# ASPSCR1, Tether containing UBX domain for GLUT4 in Homo sapiens [Q9BZE9] (entries 1 to 290 of 580)

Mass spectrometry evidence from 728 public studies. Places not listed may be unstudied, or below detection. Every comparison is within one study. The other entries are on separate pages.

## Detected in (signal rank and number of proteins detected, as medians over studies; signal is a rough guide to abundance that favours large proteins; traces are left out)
- colon cancer cells | rank 620 of 6100 (1 study)
- germinal vesicle oocytes | rank 780 of 6000 (1 study)
- 2-cell embryo | rank 820 of 6100 (1 study)
- oocytes | rank 500 of 1900 (1 study)
- SaOS-2 cells | rank 1100 of 7000 (1 study)
- CaOV3 cells | rank 1100 of 5000 (1 study)
- NB1 cells | rank 1400 of 8300 (2 studies, 1100 to 1700)
- MEL202 R625G-DEG cells | rank 1500 of 7900 (1 study)
- HepG2 cells | rank 1400 of 6200 (19 studies, middle half 1100 to 2100)
- fibroblasts (Homo sapiens with Murine respirovirus) | rank 1500 of 7300 (1 study)
- OVSAHO cells | rank 1300 of 5000 (1 study)
- SW1463 cells | rank 1700 of 8600 (1 study)
- Ewing sarcoma cells | rank 1600 of 7300 (1 study)
- MD55A3 cells | rank 1700 of 7700 (1 study)
- 1321N1 cells | rank 2000 of 11000 (1 study)
- SK-OV-3 cells | rank 1300 of 4400 (4 studies, 780 to 1900)
- SKOV3-IP1 cells | rank 1600 of 6300 (1 study)
- skin fibroblasts | rank 1300 of 4400 (3 studies, 1300 to 2300)
- entorhinal cortex | rank 1400 of 4800 (1 study)
- medulloblastoma tumor | rank 1800 of 8300 (1 study)
- kidney tubulointerstitium | rank 1700 of 6800 (1 study)
- blastocyst | rank 1600 of 5800 (1 study)
- aortic smooth muscle cells | rank 1500 of 5300 (1 study)
- NCI-H929 cells | rank 1900 of 8500 (1 study)
- ABC-1 cells | rank 1200 of 3300 (1 study)
- tumor | rank 1700 of 6200 (1 study)
- Merkel cell carcinoma xenograft tumor (Homo sapiens with Mus musculus) | rank 2300 of 11000 (1 study)
- HLE-B3 cells | rank 1500 of 4600 (1 study)
- epidermis of skin equivalent | rank 1400 of 3700 (1 study)
- LS180 cells | rank 2400 of 11000 (1 study)
- spleen | rank 1300 of 3200 (1 study)
- SW480 and SW620 cells | rank 1400 of 3700 (1 study)
- NCI-H660 cells | rank 2300 of 9500 (1 study)
- HCCLM3 cells | rank 1800 of 5800 (1 study)
- SK-N-SH cells (Homo sapiens with Severe acute respiratory syndrome coronavirus 2) | rank 1600 of 4600 (1 study)
- Hep3B2.1-7 cells | rank 1900 of 6600 (1 study)
- medulloblastoma | rank 2100 of 7700 (2 studies, 1800 to 2400)
- SW620 cells | rank 2000 of 6500 (5 studies, 1500 to 2700)
- SK-N-BE(2) cells (Homo sapiens with Human alphaherpesvirus 3) | rank 1800 of 5600 (1 study)
- colorectal tumor | rank 2200 of 8000 (2 studies, 780 to 3600)
- SNU-423 cells | rank 2000 of 6600 (1 study)
- SK-BR-3 cells | rank 1800 of 5700 (2 studies, 1800 to 1900)
- JJN-3 cells | rank 2300 of 8400 (1 study)
- NIH:OVCAR-3 cells | rank 1700 of 4900 (1 study)
- kidney endothelial cells | rank 2300 of 8500 (1 study)
- iPSC-derived midbrain progenitor cells | rank 2000 of 6700 (1 study)
- SK-MEL-28 cells | rank 2600 of 11000 (1 study)
- BT-474 cells | rank 1900 of 5800 (4 studies, 1600 to 2800)
- Mono-Mac-6 cells | rank 2000 of 6000 (1 study)
- DU145 cells | rank 2000 of 6200 (2 studies, 1700 to 2400)
- H1299 cells | rank 2200 of 7300 (3 studies, 2100 to 2700)
- LX-2 cells | rank 2200 of 7300 (2 studies, 1900 to 2500)
- RPMI-8226 cells | rank 2000 of 6200 (2 studies, 1600 to 2400)
- U2OS cells | rank 1900 of 5400 (17 studies, middle half 1400 to 2600)
- breast tumor | rank 1800 of 4900 (3 studies, 1400 to 2300)
- SK-N-BE(2) cells | rank 2100 of 6600 (2 studies, 1800 to 2400)
- A549 cells (Homo sapiens with Severe acute respiratory syndrome coronavirus 2) | rank 2000 of 6000 (2 studies, 1500 to 2500)
- cardiac endothelial cells | rank 2400 of 8400 (1 study)
- jejunal enteroids | rank 2200 of 6700 (1 study)
- aortic endothelial cells | rank 2400 of 8600 (1 study)
- frontal cortex | rank 1900 of 5100 (2 studies, 1700 to 2100)
- NCI-H2030 cells | rank 2000 of 5600 (2 studies, 1700 to 2300)
- pancreatic cancer cell lines | rank 1600 of 3500 (1 study)
- RC-K8 cells | rank 2400 of 7800 (1 study)
- HepAD38 cells | rank 1800 of 4400 (1 study)
- OCI-Ly1 cells | rank 2400 of 7900 (1 study)
- Caco-2 cells | rank 2200 of 6800 (3 studies, 730 to 2700)
- JeKo-1 cells | rank 2000 of 5500 (1 study)
- HCA2 fibroblasts | rank 1200 of 2000 (1 study)
- prostate tumor orthograft (Homo sapiens with Mus musculus) | rank 1500 of 3000 (1 study)
- colorectal adenoma | rank 2000 of 5200 (2 studies, 1500 to 2400)
- MKL-1 cells (Homo sapiens with Merkel cell polyomavirus) | rank 1700 of 3900 (1 study)
- MRC-5 cells (Homo sapiens with Simian adenovirus Y25 with Severe acute respiratory syndrome coronavirus 2) | rank 2100 of 5900 (1 study)
- MCF7-TR cells | rank 1500 of 3100 (1 study)
- SK-N-SH cells (Homo sapiens with West Nile virus) | rank 1600 of 3200 (1 study)
- IGROV1 cells | rank 2000 of 5200 (1 study)
- temporal lobe | rank 1700 of 3800 (1 study)
- MCF7 and T47D cells | rank 2400 of 7400 (1 study)
- pancreatic neuroendocrine neoplasm | rank 2300 of 7000 (1 study)
- BeWo b30 cells | rank 1600 of 3400 (1 study)
- blood outgrowth endothelial cells | rank 2600 of 8300 (1 study)
- PNT1A cells | rank 2000 of 5300 (1 study)
- HL-60 cells | rank 2100 of 5500 (4 studies, 1500 to 3200)
- prostate cancer cells | rank 2800 of 9600 (1 study)
- SNU-387 cells | rank 2200 of 6300 (2 studies, 1900 to 2600)
- liver endothelial cells | rank 2600 of 8400 (1 study)
- Caco-2 cells (Homo sapiens with Severe acute respiratory syndrome coronavirus 2) | rank 2200 of 6100 (2 studies, 1700 to 2700)
- NCH82 cells | rank 1400 of 2600 (1 study)
- perirhinal cortex | rank 2000 of 4900 (1 study)
- MM6 cells | rank 2200 of 5900 (1 study)
- A549 cells (Homo sapiens with Influenza B virus) | rank 2100 of 5300 (1 study)
- lung endothelial cells | rank 2600 of 8500 (1 study)
- MRC-5 cells | rank 2200 of 5900 (1 study)
- monocytes | rank 1800 of 3900 (1 study)
- Kasumi-1 cells | rank 1900 of 4500 (3 studies, 1500 to 2300)
- H4 cells | rank 2100 of 5100 (1 study)
- THP-1 cells (Homo sapiens with Semliki Forest virus) | rank 2000 of 4900 (1 study)
- induced pluripotent stem cells | rank 2600 of 7800 (13 studies, middle half 2400 to 3200)
- brain endothelial cells | rank 2700 of 8500 (1 study)
- CD34+ hematopoietic stem/progenitor cells | rank 2400 of 7000 (1 study)
- embryonic stem cells | rank 2600 of 8100 (4 studies, 1700 to 4000)
- lung tumor | rank 2400 of 6600 (3 studies, 1800 to 4700)
- brain organoids (Homo sapiens with Oropouche virus) | rank 2100 of 5200 (1 study)
- MIA PaCa-2 cells | rank 2300 of 6100 (7 studies, 1900 to 2700)
- BJ-5ta cells | rank 2400 of 6400 (1 study)
- iPSC-derived cardiomyocyte differentiation culture | rank 1900 of 4400 (1 study)
- OE33 cells | rank 2200 of 5500 (1 study)
- SK-N-SH cells (Homo sapiens with Japanese encephalitis virus) | rank 1700 of 3200 (1 study)
- HUVEC-CS cells | rank 2300 of 5900 (1 study)
- K029A cells | rank 2400 of 6600 (1 study)
- THP-1 cells | rank 2200 of 5500 (14 studies, middle half 1600 to 2500)
- EA.hy926 cells | rank 2600 of 7900 (2 studies, 2200 to 3000)
- fibroblasts | rank 2500 of 6800 (5 studies, 1500 to 4800)
- SH-SY5Y cells | rank 2600 of 7500 (11 studies, middle half 2300 to 3100)
- HMC3 cells | rank 2700 of 8100 (2 studies, 1900 to 3500)
- kidney tubules | rank 2100 of 5000 (1 study)
- ES-2 cells | rank 2100 of 4800 (1 study)
- MOLT-4 cells | rank 2100 of 5000 (1 study)
- hippocampus | rank 1900 of 4200 (3 studies, 1300 to 2300)
- mesenchymal stem cells | rank 2500 of 7200 (2 studies, 2100 to 3000)
- prefrontal cortex | rank 2800 of 8500 (1 study)
- melanoma tumor | rank 1600 of 2700 (1 study)
- blood | rank 1800 of 3400 (1 study)
- lung microvascular endothelial cells | rank 2000 of 4600 (1 study)
- MDA-MB-231-LM2 cells | rank 2300 of 5600 (1 study)
- pancreatic cancer cells | rank 2500 of 7000 (2 studies, 2500 to 2600)
- choroid plexus organoids | rank 2400 of 6300 (1 study)
- lentoid bodies | rank 2800 of 8700 (1 study)
- motor cortex | rank 1700 of 3000 (1 study)
- melanoma | rank 2600 of 7300 (3 studies, 1500 to 3400)
- KM12L4a cells | rank 2300 of 5600 (1 study)
- UPMD2 cells | rank 1700 of 3200 (1 study)
- OPM-2 cells | rank 2800 of 8100 (1 study)
- A-498 cells | rank 2700 of 7400 (1 study)
- SCC13 cells | rank 2000 of 4400 (1 study)
- U1 cells (Homo sapiens with Human immunodeficiency virus 1) | rank 2500 of 6400 (1 study)
- hippocampal graft (Homo sapiens with Mus musculus) | rank 2700 of 7600 (1 study)
- substantia nigra | rank 2200 of 5000 (2 studies, 2100 to 2400)
- BT-20 cells | rank 2800 of 8100 (1 study)
- TEX cells | rank 2600 of 6800 (1 study)
- jejunal mucosa | rank 2500 of 6400 (1 study)
- neuroblastoma cells | rank 1900 of 3800 (1 study)
- OCI-AML3 cells | rank 2300 of 5200 (2 studies, 1400 to 3100)
- cultured cancer cells | rank 2900 of 8300 (1 study)
- pericytes (Homo sapiens with Severe acute respiratory syndrome coronavirus 2) | rank 2500 of 6500 (1 study)
- HCT-15 cells | rank 2400 of 5900 (2 studies, 2200 to 2700)
- A549 cells (Homo sapiens with Influenza A virus) | rank 2700 of 7100 (4 studies, 2400 to 3900)
- COR-L24 cells | rank 2900 of 8500 (1 study)
- LGG275 astrocytoma cells | rank 2300 of 5300 (1 study)
- A549 cells (Homo sapiens with Simian adenovirus Y25 with Severe acute respiratory syndrome coronavirus 2) | rank 2600 of 6400 (1 study)
- SKM-1 cells | rank 2500 of 6000 (1 study)
- SK-MEL-2 cells | rank 2600 of 6600 (1 study)
- bone marrow mesenchymal stromal cells | rank 2400 of 5800 (1 study)
- LPS141 cells | rank 2600 of 6600 (1 study)
- MDA-MB-468 cells | rank 2500 of 6200 (4 studies, 2200 to 2800)
- A549 cells | rank 2700 of 6900 (21 studies, middle half 2500 to 3000)
- PL-21 cells | rank 2500 of 5700 (1 study)
- telencephalic organoids | rank 2500 of 5900 (1 study)
- bladder cancer cell lines | rank 2300 of 4900 (1 study)
- iPSC-derived retinal pigment epithelium | rank 2800 of 7600 (1 study)
- LNCaP cells | rank 2700 of 6600 (3 studies, 1700 to 3300)
- NCI-H292 cells | rank 2500 of 6000 (1 study)
- DAOY cells | rank 2500 of 5900 (2 studies, 1900 to 3200)
- pericytes (Homo sapiens with Human immunodeficiency virus 1 with Severe acute respiratory syndrome coronavirus 2) | rank 2700 of 6500 (1 study)
- mammary epithelial and breast cancer cell lines | rank 2200 of 4300 (1 study)
- lung | rank 2800 of 7300 (4 studies, 1700 to 3500)
- hTERT RPE-1 cells | rank 2900 of 7800 (2 studies, 2700 to 3200)
- platelets | rank 2000 of 3800 (2 studies, 1600 to 2500)
- iPS cells | rank 2200 of 4300 (3 studies, 1600 to 3200)
- endometrium | rank 2100 of 4000 (1 study)
- AML cells | rank 2500 of 5700 (3 studies, 2300 to 3200)
- NLF cells | rank 2000 of 3600 (1 study)
- MCF-7 cells | rank 2700 of 6400 (19 studies, middle half 2300 to 2900)
- synovial fibroblasts | rank 2600 of 6000 (1 study)
- retinal pigment epithelium | rank 2800 of 7100 (1 study)
- SK-N-SH cells | rank 1900 of 3300 (1 study)
- RERF-LC-KJ cells | rank 1900 of 3300 (1 study)
- monocyte-derived macrophages | rank 2600 of 5800 (3 studies, 2500 to 2800)
- memory T cells | rank 2500 of 5500 (1 study)
- PSN1 cells | rank 3200 of 8900 (1 study)
- 92-1 cells | rank 1800 of 2900 (1 study)
- exocrine pancreas | rank 2600 of 5800 (2 studies, 2300 to 2800)
- AC16 cells (Homo sapiens with Severe acute respiratory syndrome coronavirus 2) | rank 2200 of 4400 (1 study)
- Purkinje cells | rank 2000 of 3400 (1 study)
- HEK293T cells | rank 2700 of 6300 (27 studies, middle half 2300 to 3200)
- SUM159PT cells | rank 2500 of 5600 (5 studies, 1800 to 3900)
- T47D cells | rank 2600 of 5700 (4 studies, 1800 to 3200)
- iPSC-derived macrophages | rank 3200 of 9100 (1 study)
- pancreas | rank 2700 of 6200 (3 studies, 2200 to 2900)
- Ramos cells | rank 2500 of 5500 (4 studies, 2100 to 3400)
- LP-1 cells | rank 3100 of 8100 (1 study)
- colon goblet cells | rank 2800 of 6800 (1 study)
- A549-hACE2 cells (Homo sapiens with Severe acute respiratory syndrome coronavirus 2) | rank 2800 of 6700 (1 study)
- colon | rank 2600 of 5800 (2 studies, 1800 to 3500)
- SUIT-2 cells | rank 1700 of 2500 (1 study)
- A549-ACE2 cells (Homo sapiens with Severe acute respiratory syndrome coronavirus 2) | rank 2700 of 6000 (2 studies, 2200 to 3100)
- QBI-293 cells | rank 2900 of 7000 (1 study)
- pericytes | rank 2800 of 6500 (1 study)
- primary hepatocytes | rank 2500 of 5400 (2 studies, 2300 to 2800)
- luminal progenitor cells | rank 2600 of 5800 (1 study)
- foreskin fibroblasts | rank 2900 of 7200 (1 study)
- tear fluid | rank 2000 of 3200 (2 studies, 1900 to 2000)
- osteosarcoma cells | rank 2900 of 7100 (1 study)
- ML-2 cells | rank 2600 of 5800 (1 study)
- KYSE-270 cells | rank 3200 of 8300 (1 study)
- MDA-MB-231 cells | rank 2700 of 5900 (19 studies, middle half 2400 to 2800)
- dental pulp stem cells | rank 2300 of 4400 (1 study)
- KG-1a cells | rank 2700 of 6000 (1 study)
- HFFF-TERT fibroblasts (Homo sapiens with Human betaherpesvirus 5) | rank 3100 of 7800 (1 study)
- MEG-01 cells | rank 3000 of 7400 (1 study)
- EOL-1 cells | rank 2700 of 5900 (1 study)
- WM239A cells | rank 3000 of 7200 (1 study)
- sensorimotor cortex | rank 2000 of 3200 (1 study)
- MV4-11 cells | rank 2900 of 6700 (5 studies, 1800 to 3100)
- OCI-AML5 cells | rank 2700 of 5900 (1 study)
- endothelial colony forming cells | rank 3200 of 8300 (1 study)
- A549-hACE2 cells | rank 2900 of 6700 (1 study)
- kidney tubular epithelial cells | rank 3400 of 9200 (1 study)
- BT-549 cells | rank 3000 of 7000 (3 studies, 2900 to 4700)
- JHOC-5 cells | rank 2900 of 6900 (2 studies, 1900 to 3900)
- U937 cells | rank 2800 of 6100 (4 studies, 2400 to 3200)
- MM.1S cells | rank 2700 of 5900 (7 studies, 1600 to 3500)
- UT-7 cells | rank 2700 of 5900 (1 study)
- A549-ACE2 cells | rank 2800 of 6000 (2 studies, 2400 to 3100)
- embryoid bodies | rank 3000 of 7200 (1 study)
- kidney cortex | rank 2800 of 6200 (1 study)
- stratum corneum | rank 2100 of 3500 (1 study)
- iPSC-derived midbrain dopaminergic neurons | rank 3000 of 6800 (2 studies, 2500 to 3400)
- low-grade serous ovarian carcinoma cell lines | rank 2700 of 5500 (1 study)
- KBM-7 cells | rank 3100 of 7500 (1 study)
- U251 cells | rank 2900 of 6600 (2 studies, 2700 to 3200)
- BE(2)-C cells | rank 3100 of 7400 (1 study)
- cancer cell lines | rank 3000 of 6900 (2 studies, 2900 to 3100)
- UM-UC-3 cells | rank 2000 of 3100 (1 study)
- thoracic aorta | rank 3000 of 6800 (1 study)
- HT-1080 cells | rank 3000 of 6600 (4 studies, 2500 to 3600)
- D283 Med cells | rank 3600 of 9600 (1 study)
- peripheral blood mononuclear cells | rank 2800 of 6100 (4 studies, 2000 to 3100)
- HD-MB03 cells | rank 2400 of 4300 (2 studies, 2300 to 2500)
- liver | rank 2700 of 5300 (7 studies, 1600 to 4400)
- white matter | rank 2200 of 3600 (3 studies, 1700 to 3200)
- bone marrow plasma cells | rank 2800 of 5900 (1 study)
- microglia | rank 3100 of 7200 (1 study)
- RS4;11 cells | rank 2800 of 5800 (1 study)
- synovial membrane | rank 3100 of 7000 (1 study)
- PLB-985 cells | rank 2800 of 5900 (1 study)
- iPSC-derived neural cells | rank 3300 of 8300 (1 study)
- ovarian clear cell carcinoma cells | rank 2900 of 6100 (1 study)
- Panc-1 cells | rank 2900 of 6200 (6 studies, 1400 to 4100)
- colon mucosa | rank 2400 of 4200 (1 study)
- leukemic stem/progenitor cells | rank 3300 of 7800 (1 study)
- dermal microvascular endothelial cells | rank 3000 of 6700 (2 studies, 2800 to 3300)
- 22Rv1 cells | rank 2800 of 5600 (6 studies, 1100 to 3600)
- pancreatic islets | rank 3100 of 6900 (1 study)
- induced neurons | rank 3200 of 7600 (3 studies, 2500 to 3400)
- iPSC-derived myoblasts | rank 2800 of 5700 (1 study)
- mature monocyte-derived dendritic cells (Homo sapiens with human herpesvirus 2) | rank 2300 of 3800 (1 study)
- glioblastoma cells | rank 3200 of 7200 (3 studies, 2500 to 4100)
- Calu-3 cells | rank 3200 of 7400 (2 studies, 2900 to 3500)
- OE19 cells | rank 2100 of 3200 (1 study)
- GAMG cells | rank 3100 of 7000 (2 studies, 3000 to 3300)
- iPSC-derived neurons | rank 3200 of 7500 (4 studies, 2300 to 4300)
- breast | rank 3000 of 6600 (2 studies)
- A375 cells | rank 2900 of 6200 (9 studies, middle half 2500 to 3000)
- RPTEC/TERT1 cells | rank 2400 of 4000 (1 study)
- kidney | rank 2500 of 4500 (3 studies, 2400 to 2500)
- cultured breast cell line | rank 3100 of 6900 (1 study)
- TT cells | rank 3400 of 8100 (1 study)
- cerebral cortex | rank 2800 of 5500 (3 studies, 2600 to 3000)
- fibroblasts (Homo sapiens with human cytomegalovirus) | rank 3100 of 6600 (1 study)
- IMR-32 cells | rank 2100 of 3200 (1 study)
- HUVEC | rank 3300 of 7500 (4 studies, 2300 to 3600)
- H460 cells | rank 3100 of 6500 (1 study)
- middle temporal gyrus | rank 2200 of 3200 (1 study)
- A2780 cells | rank 3000 of 6100 (4 studies, 1100 to 4100)
- ME-1 cells | rank 2900 of 5800 (1 study)
- HCT116 cells | rank 3000 of 6300 (21 studies, middle half 2900 to 3600)
- LS1034 cells | rank 3400 of 7900 (1 study)
- liver spheroids | rank 2900 of 5900 (1 study)
- sperm | rank 2700 of 5000 (3 studies, 2500 to 4200)
- A549 cells (Homo sapiens with Human adenovirus C serotype 5) | rank 2900 of 5600 (1 study)
- SNU-C5 cells (Homo sapiens with Escherichia coli) | rank 3700 of 9100 (1 study)
- hESC-derived organoids | rank 3200 of 7200 (1 study)
- differentiated neurons | rank 2200 of 3200 (1 study)
- neuroepithelial stem cells | rank 2200 of 3200 (1 study)
- AsPC-1 cells | rank 3100 of 6700 (1 study)
- H441 cells | rank 3400 of 7700 (2 studies, 3000 to 3700)
- heart left ventricle | rank 2900 of 5600 (2 studies, 2000 to 3800)
- PeTa cells | rank 2300 of 3700 (1 study)
- EGI-1 cells | rank 2900 of 5800 (1 study)